## Arabidopsis thaliana At1g04350 (1-aminocyclopropane-1-carboxylate oxidase homolog 6) [P93824]

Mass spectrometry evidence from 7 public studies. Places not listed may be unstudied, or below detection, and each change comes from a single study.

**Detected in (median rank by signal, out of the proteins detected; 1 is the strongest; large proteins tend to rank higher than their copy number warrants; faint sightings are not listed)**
seedling [#3300 of 6100 (5 studies, 2900 to 4000)]
whole plant [#5800 of 10000 (1 study)]

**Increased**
whole seedlings of Arabidopsis thaliana Col-0 grown 3 days in the dark | 24 h white light vs 0 h (etiolated) | 4× (n=3)
whole seedlings of Arabidopsis thaliana Col-0 grown 3 days in the dark | 48 h white light vs 0 h (etiolated) | 9.6× (n=3)
whole seedlings of Arabidopsis thaliana Col-0 grown 3 days in the dark | 72 h white light vs 0 h (etiolated) | 12× (n=3)
whole seedlings of Arabidopsis thaliana Col-0 grown 3 days in the dark | 96 h white light vs 0 h (etiolated) | 6.6× (n=3)

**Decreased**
seedlings of Arabidopsis thaliana Col-0 | 150 mM NaCl for 2 days vs untreated, in Col-0 | 3.1× (n=3)